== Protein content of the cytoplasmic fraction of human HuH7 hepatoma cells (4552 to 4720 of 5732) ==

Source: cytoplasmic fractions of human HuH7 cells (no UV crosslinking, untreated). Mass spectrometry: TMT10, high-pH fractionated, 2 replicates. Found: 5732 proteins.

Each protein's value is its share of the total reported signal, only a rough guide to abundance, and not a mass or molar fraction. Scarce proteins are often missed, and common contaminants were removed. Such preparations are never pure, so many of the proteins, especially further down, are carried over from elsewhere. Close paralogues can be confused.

gene,description,share (ppm)
GTF3C2,General transcription factor 3C polypeptide 2,28
IDH3G,"Isocitrate dehydrogenase [NAD] subunit gamma, mitochondrial",28
OGN,Mimecan,28
CYR61,Protein CYR61,28
DCTN6,Dynactin subunit 6,28
PEA15,Astrocytic phosphoprotein PEA-15,28
ISYNA1,Inositol-3-phosphate synthase 1,28
RAP1GAP,Rap1 GTPase-activating protein 1,28
DUS1L,tRNA-dihydrouridine(16/17) synthase [NAD(P)(+)]-like,28
ADGRA3,Adhesion G protein-coupled receptor A3,28
DPF2,Zinc finger protein ubi-d4,28
ZCCHC17,Nucleolar protein of 40 kDa,28
PCBP4,Poly(rC)-binding protein 4,28
NEK6,Serine/threonine-protein kinase Nek6,28
PDE8A,"High affinity cAMP-specific and IBMX-insensitive 3',5'-cyclic phosphodiesterase 8A",28
C2orf76,UPF0538 protein C2orf76,28
SLC35A3,UDP-N-acetylglucosamine transporter,28
A0A096LNU2,Protein LOC102723897,28
CCDC138,Coiled-coil domain-containing protein 138,28
HS1BP3,HCLS1-binding protein 3,28
HGH1,Protein HGH1 homolog,28
FBXO18,F-box DNA helicase 1,28
TPCN1,Two pore calcium channel protein 1,28
BAG5,BAG family molecular chaperone regulator 5,28
PIP5K1A,Phosphatidylinositol 4-phosphate 5-kinase type-1 alpha,28
SLC38A3,Sodium-coupled neutral amino acid transporter 3,28
NADSYN1,Glutamine-dependent NAD(+) synthetase,28
SNRK,SNF-related serine/threonine-protein kinase,28
CD7,T-cell antigen CD7,28
LAMB2,Laminin subunit beta-2,28
TMEM263,Transmembrane protein 263,28
SMAD5,Mothers against decapentaplegic homolog 5,28
LZTR1,Leucine-zipper-like transcriptional regulator 1,28
MASP1,Mannan-binding lectin serine protease 1,28
MIA2,Melanoma inhibitory activity protein 2,28
WDR47,WD repeat-containing protein 47,28
MOB2,MOB kinase activator 2,28
PRTFDC1,Phosphoribosyltransferase domain-containing protein 1,27
CRPPA,D-ribitol-5-phosphate cytidylyltransferase,27
DAZAP1,DAZ-associated protein 1,27
ZBED4,Zinc finger BED domain-containing protein 4,27
LYZ,Lysozyme C,27
NARF,Nuclear prelamin A recognition factor,27
TRPC4AP,Short transient receptor potential channel 4-associated protein,27
PAAT,ATPase PAAT,27
HCG_2039718,"HCG2039718, isoform CRA_g",27
ARL8A,ADP-ribosylation factor-like protein 8A,27
MORF4L1,Mortality factor 4-like protein 1,27
PRR11,Proline-rich protein 11,27
GDPD1,Glycerophosphodiester phosphodiesterase domain-containing protein 1,27
CD9,Tetraspanin,27
TLK2,Serine/threonine-protein kinase tousled-like 2,27
VWA1,von Willebrand factor A domain-containing protein 1,27
ELMO1,Engulfment and cell motility protein 1,27
NFU1,"NFU1 iron-sulfur cluster scaffold homolog, mitochondrial",27
ULK1,Serine/threonine-protein kinase ULK1,27
RAD1,Cell cycle checkpoint protein RAD1,27
RNF220,E3 ubiquitin-protein ligase RNF220,27
MAML1,Mastermind-like protein 1,27
CETN2,Centrin-2,27
CISD3,"CDGSH iron-sulfur domain-containing protein 3, mitochondrial",27
GMEB1,Glucocorticoid modulatory element-binding protein 1,27
KHDC4,KH homology domain-containing protein 4,27
PPP1R10,Serine/threonine-protein phosphatase 1 regulatory subunit 10,27
DOP1A,Protein DOP1A,27
PPP1R14A,Protein phosphatase 1 regulatory subunit 14A,27
NT5C3B,7-methylguanosine phosphate-specific 5'-nucleotidase,27
SMYD4,Protein-lysine N-methyltransferase SMYD4,27
KIF21B,Kinesin-like protein KIF21B,27
LRRC42,Leucine-rich repeat-containing protein 42,27
PIEZO1,Piezo-type mechanosensitive ion channel component 1,27
RXRA,Retinoic acid receptor RXR-alpha,27
MUL1,Mitochondrial ubiquitin ligase activator of NFKB 1,27
SIGMAR1,Sigma non-opioid intracellular receptor 1,27
PGM2L1,"Glucose 1,6-bisphosphate synthase",27
PDZD8,PDZ domain-containing protein 8,27
FAM98B,Protein FAM98B,27
MOCS3,Adenylyltransferase and sulfurtransferase MOCS3,27
LPCAT1,Lysophosphatidylcholine acyltransferase 1,27
NAB2,NGFI-A-binding protein 2,27
CABIN1,Calcineurin-binding protein cabin-1,27
NSD3,Histone-lysine N-methyltransferase NSD3,27
CASP9,Caspase-9,27
GAR1,H/ACA ribonucleoprotein complex subunit 1,27
CRELD1,Cysteine-rich with EGF-like domain protein 1,27
LRCH4,Leucine-rich repeat and calponin homology domain-containing protein 4,27
STX8,Syntaxin-8,27
INTS2,Integrator complex subunit 2,27
POGLUT1,Protein O-glucosyltransferase 1,26
GSTM2,Glutathione S-transferase Mu 2,26
ANKRD44,Serine/threonine-protein phosphatase 6 regulatory ankyrin repeat subunit B,26
TDRD7,Tudor domain-containing protein 7,26
MTHFS,5-formyltetrahydrofolate cyclo-ligase,26
ACADS,"Short-chain specific acyl-CoA dehydrogenase, mitochondrial",26
WDSUB1,"WD repeat, SAM and U-box domain-containing protein 1",26
TYW5,tRNA wybutosine-synthesizing protein 5,26
KLHL7,Kelch-like protein 7,26
UBE3B,Ubiquitin-protein ligase E3B,26
ANTXR2,Anthrax toxin receptor 2,26
NGRN,Neugrin,26
ARSB,Arylsulfatase B,26
SEPT8,Septin-8,26
SNX15,Sorting nexin-15,26
NDE1,Nuclear distribution protein nudE homolog 1,26
SCAP,Sterol regulatory element-binding protein cleavage-activating protein,26
SMAD3,Mothers against decapentaplegic homolog 3,26
CLN6,Ceroid-lipofuscinosis neuronal protein 6,26
SLC25A6,ADP/ATP translocase 3,26
KCTD5,BTB/POZ domain-containing protein KCTD5,26
EXOSC4,Exosome complex component RRP41,26
DOP1B,Protein DOP1B,26
CIAO3,Cytosolic iron-sulfur assembly component 3,26
SETMAR,Histone-lysine N-methyltransferase SETMAR,26
GCHFR,GTP cyclohydrolase 1 feedback regulatory protein,26
TMED3,Transmembrane emp24 domain-containing protein 3,26
UBE2I,SUMO-conjugating enzyme,26
EPN2,Epsin-2,26
TMX4,Thioredoxin-related transmembrane protein 4,26
FAM76A,Protein FAM76A,26
FAM193A,Protein FAM193A,26
SVIP,Small VCP/p97-interacting protein,26
RP9,Retinitis pigmentosa 9 protein,26
ASNA1,,26
ARHGEF40,Rho guanine nucleotide exchange factor 40,26
UNK,RING finger protein unkempt homolog,26
MTX3,Metaxin-3,26
CCDC186,Coiled-coil domain-containing protein 186,26
EOGT,EGF domain-specific O-linked N-acetylglucosamine transferase,26
DOCK8,Dedicator of cytokinesis protein 8,26
DAPK3,Death-associated protein kinase 3,26
E4F1,Transcription factor E4F1,25
ST7,"Suppression of tumorigenicity 7, isoform CRA_d",25
DHPS,Deoxyhypusine synthase,25
PPIE,Peptidyl-prolyl cis-trans isomerase,25
PFKFB2,"6-phosphofructo-2-kinase/fructose-2,6-bisphosphatase 2",25
MPI,Mannose-6-phosphate isomerase,25
CDO1,Cysteine dioxygenase type 1,25
UBXN8,UBX domain-containing protein 8,25
ALG3,"Dol-P-Man:Man(5)GlcNAc(2)-PP-Dol alpha-1,3-mannosyltransferase",25
NAGLU,Alpha-N-acetylglucosaminidase,25
C11orf68,UPF0696 protein C11orf68,25
PEX26,Peroxisome assembly protein 26,25
QKI,KH domain-containing RNA-binding protein QKI,25
PTPN3,Tyrosine-protein phosphatase non-receptor type,25
METTL8,Methyltransferase-like protein 8,25
RPIA,Ribose-5-phosphate isomerase,25
SLC35A5,UDP-sugar transporter protein SLC35A5,25
NSL1,Kinetochore-associated protein NSL1 homolog,25
TRIM2,Tripartite motif-containing protein 2,25
SEPT6,"Septin 6, isoform CRA_b",25
RBM7,"RNA binding motif protein 7, isoform CRA_c",25
MCM10,"MCM10 minichromosome maintenance deficient 10 (S. cerevisiae), isoform CRA_b",25
BLTP2,Bridge-like lipid transfer protein family member 2,25
PTDSS1,Phosphatidylserine synthase 1,25
CEP44,Centrosomal protein of 44 kDa,25
PALS1,Protein PALS1,25
SH3BP5L,SH3 domain-binding protein 5-like,25
BRD3,Bromodomain-containing protein 3,25
GPN3,GPN-loop GTPase 3,25
SERPINE1,Plasminogen activator inhibitor 1,25
BRAP,BRCA1-associated protein,25
BLTP3A,Bridge-like lipid transfer protein family member 3A,25
MAP4K3,Mitogen-activated protein kinase kinase kinase kinase 3,25
HCG_1984214,"HCG1984214, isoform CRA_a",25
FER,Tyrosine-protein kinase Fer,25
MBTPS1,Membrane-bound transcription factor site-1 protease,25
B3GAT3,"Beta-1,3-glucuronyltransferase 3 (Glucuronosyltransferase I), isoform CRA_a",25
SOX5,Transcription factor SOX-5,25
AGTRAP,Type-1 angiotensin II receptor-associated protein,25